LOC100784139 – NADP-dependent oxidoreductase domain-containing protein in Glycine max

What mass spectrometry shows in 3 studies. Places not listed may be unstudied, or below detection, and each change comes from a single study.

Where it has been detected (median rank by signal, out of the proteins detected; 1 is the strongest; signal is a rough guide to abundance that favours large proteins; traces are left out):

- tofu [no. 320 of 1300 (1 study)]
- seed [no. 520 of 3500 (1 study)]
- alternative protein food [no. 670 of 4300 (1 study)]
- miso (microbial community with Glycine max) [no. 360 of 1200 (1 study)]
- tempeh (microbial community with Glycine max) [no. 500 of 1100 (1 study)]